Title: Bos taurus KIF5C Kinesin-like protein

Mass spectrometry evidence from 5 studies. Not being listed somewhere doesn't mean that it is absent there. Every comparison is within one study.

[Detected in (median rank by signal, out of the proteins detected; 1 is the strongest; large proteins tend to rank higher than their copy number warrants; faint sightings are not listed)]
  arcuate nucleus; rank 140 of 4300 (1 study)
  cerebral cortex; rank 440 of 1200 (1 study)
  anterior pituitary; rank 1500 of 3800 (1 study)

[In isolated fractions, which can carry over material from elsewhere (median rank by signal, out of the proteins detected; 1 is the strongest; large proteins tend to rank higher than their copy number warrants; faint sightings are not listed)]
  lens cortex, insoluble fraction; rank 120 of 1200 (1 study)
  uterine fluid, extracellular vesicles; rank 340 of 1200 (1 study)